# RPL23, Large ribosomal subunit protein uL14, Sus scrofa

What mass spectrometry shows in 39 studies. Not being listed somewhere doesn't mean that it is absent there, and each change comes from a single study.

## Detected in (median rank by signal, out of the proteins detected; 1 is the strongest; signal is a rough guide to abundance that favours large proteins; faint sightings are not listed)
• pancreas  #67 of 6500 (2 studies, 65 to 69)
• WSL cells  #72 of 3300 (2 studies, 59 to 84)
• monocyte-derived macrophages (Sus scrofa with Suid alphaherpesvirus 1)  #28 of 200 (1 study)
• monocyte-derived macrophages  #28 of 170 (1 study)
• pancreatic ductal organoids  #230 of 8300 (1 study)
• monocyte-derived macrophages (Sus scrofa with African swine fever virus)  #50 of 270 (1 study)
• IPEC-J2 cells (Sus scrofa with Salmonella enterica)  #200 of 2100 (1 study)
• cecum  #270 of 3500 (1 study)
• liver  #320 of 3700 (2 studies, 170 to 480)
• muscle satellite cells  #300 of 2700 (1 study)
• jejunum (Sus scrofa domesticus with Porcine epidemic diarrhea virus)  #200 of 1300 (1 study)
• jejunum  #340 of 3500 (1 study)
• distal colon  #330 of 3200 (1 study)
• proximal colon  #410 of 3500 (1 study)
• duodenum  #430 of 3500 (1 study)
• IPEC-J2 cells  #340 of 2000 (1 study)
• jejunum  #270 of 1300 (1 study)
• breast  #370 of 2200 (1 study)
• ileum  #480 of 3300 (1 study)
• stomach pylorus  #500 of 3000 (1 study)
• artery  #440 of 2100 (1 study)
• peripheral blood mononuclear cells  #510 of 2800 (1 study)
• skeletal muscle (thigh)  #440 of 1700 (1 study)
• lung  #570 of 2800 (2 studies, 160 to 970)
• lung  #730 of 4200 (2 studies, 290 to 1200)
• skeletal muscle  #530 of 2100 (3 studies, 520 to 840)
• airway leukocytes  #600 of 2400 (1 study)
• skeletal muscle (upper arm)  #490 of 1600 (1 study)
• pituitary gland  #1000 of 6400 (1 study)
• adenohypophysis  #680 of 2600 (1 study)
• anterior pituitary cells  #1100 of 6400 (1 study)
• granulosa cells  #830 of 3700 (2 studies, 290 to 1400)
• right ventricle  #1000 of 5000 (1 study)
• longissimus dorsi muscle  #1000 of 5100 (1 study)
• left ventricle  #1000 of 5000 (1 study)
• heart  #680 of 2000 (2 studies, 610 to 740)
• left atrium  #1100 of 5200 (1 study)
• kidney  #920 of 3300 (1 study)
• right atrium  #1200 of 5200 (1 study)
• heart left ventricle  #1100 of 3500 (1 study)
• biceps femoris muscle  #550 of 910 (1 study)
• lung upper lobe  #1100 of 2900 (1 study)
• heart  #740 of 1400 (1 study)
• liver  #800 of 1500 (1 study)
• vocal fold  #860 of 1600 (1 study)
• lung lower lobe  #1300 of 3200 (1 study)
• caudate nucleus  #2000 of 5100 (1 study)
• cerebral cortex  #2000 of 4600 (1 study)

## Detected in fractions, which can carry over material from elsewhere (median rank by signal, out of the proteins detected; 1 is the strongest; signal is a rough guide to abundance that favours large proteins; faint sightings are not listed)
• liver, microsomes  #92 of 1800 (1 study)
• artery, decellularized extracellular matrix  #250 of 2400 (1 study)
• small intestine, extracellular matrix  #160 of 700 (1 study)

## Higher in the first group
• liver microsomes of Göttingen minipigs; postnatal day 7 vs adult: 1.8× (n=4)
• liver microsomes of Göttingen minipigs; postnatal day 3 vs adult: 2.2× (n=4)
• liver microsomes of Göttingen minipigs; postnatal day 1 vs adult: 2× (n=4)

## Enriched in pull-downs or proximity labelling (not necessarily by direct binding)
• GFP-trap pull-downs from wild boar lung WSL cells stably expressing GFP or CP204L-GFP; CP204L-GFP pull-down vs GFP alone, both mock-infected: 3× (n=3)
• GFP-trap pull-downs from wild boar lung WSL cells stably expressing GFP or CP204L-GFP; CP204L-GFP pull-down vs GFP alone, both infected with ASFV: 3.8× (n=4)
• anti-GFP pull-downs from porcine WSL lung-derived cells expressing VPS39-GFP vs anti-GFP pull-downs from porcine WSL lung-derived cells expressing GFP; VPS39-GFP pull-down vs GFP alone, uninfected: 5.9× (n=3)